== Amine oxidase (EGM_18699), Macaca fascicularis ==

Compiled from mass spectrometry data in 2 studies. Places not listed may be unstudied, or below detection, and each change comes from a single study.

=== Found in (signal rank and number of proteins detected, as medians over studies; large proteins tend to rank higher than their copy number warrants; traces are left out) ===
  liver; no. 350 of 4300 (1 study)
  cerebral cortex; no. 550 of 5300 (1 study)
  spinal cord; no. 840 of 5200 (1 study)